**Tensin 1 (TNS1), Sus scrofa [A0A5G2R986]**

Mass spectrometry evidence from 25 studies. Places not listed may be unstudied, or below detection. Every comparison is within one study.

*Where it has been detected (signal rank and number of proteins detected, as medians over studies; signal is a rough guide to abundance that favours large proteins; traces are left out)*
• lung lower lobe — no. 120 of 3200 (1 study)
• lung upper lobe — no. 130 of 2900 (1 study)
• lung — no. 180 of 4600 (1 study)
• lung — no. 210 of 4200 (2 studies, 95 to 320)
• glomerulus — no. 230 of 1400 (1 study)
• small intestine submucosa — no. 240 of 1300 (1 study)
• breast — no. 340 of 2200 (1 study)
• right ventricle — no. 580 of 5000 (1 study)
• left ventricle — no. 650 of 5000 (1 study)
• airway leukocytes — no. 460 of 2400 (1 study)
• longissimus dorsi muscle — no. 730 of 5100 (1 study)
• left atrium — no. 820 of 5200 (1 study)
• heart left ventricle — no. 610 of 2400 (2 studies, 480 to 740)
• right atrium — no. 900 of 5200 (1 study)
• endometrium — no. 920 of 5100 (1 study)
• kidney — no. 790 of 3300 (1 study)
• skeletal muscle — no. 400 of 780 (1 study)
• heart — no. 800 of 2400 (1 study)
• anterior pituitary cells — no. 1400 of 6400 (1 study)
• vocal fold — no. 980 of 1600 (1 study)
• cerebral cortex — no. 1700 of 4600 (1 study)
• skeletal muscle — no. 1500 of 3000 (1 study)
• pancreas — no. 2200 of 6500 (2 studies, 1600 to 2900)
• fermented sausage (Sus scrofa with Lactococcus lactis) — no. 1300 of 1900 (1 study)
• liver — no. 2300 of 5600 (1 study)
• caudate nucleus — no. 2500 of 5100 (1 study)
• granulosa cells — no. 2200 of 3100 (1 study)

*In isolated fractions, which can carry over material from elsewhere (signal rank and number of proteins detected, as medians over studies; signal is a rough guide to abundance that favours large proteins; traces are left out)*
• stomach, extracellular matrix — no. 89 of 560 (1 study)
• breast, decellularized extracellular matrix — no. 150 of 1300 (1 study)
• heart, extracellular matrix — no. 120 of 530 (1 study)
• stomach, decellularized extracellular matrix — no. 140 of 660 (1 study)
• small intestine, decellularized extracellular matrix — no. 200 of 730 (1 study)

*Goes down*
• 6 months vs 0 months old, large-body Lijiang pigs [longissimus dorsi muscle of large-body Lijiang pigs]: 2x (n=3)